== Dmel\CG3808 (RRM domain-containing protein), Drosophila melanogaster ==

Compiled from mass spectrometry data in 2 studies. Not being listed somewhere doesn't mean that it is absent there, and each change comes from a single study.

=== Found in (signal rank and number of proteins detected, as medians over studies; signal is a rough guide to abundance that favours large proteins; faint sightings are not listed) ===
prepupa | rank 380 of 6900 (1 study)
larva | rank 660 of 5000 (1 study)

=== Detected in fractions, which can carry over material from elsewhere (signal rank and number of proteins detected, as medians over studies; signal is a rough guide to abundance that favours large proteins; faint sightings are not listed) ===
L2-4 cells, chromatin | rank 640 of 3400 (1 study)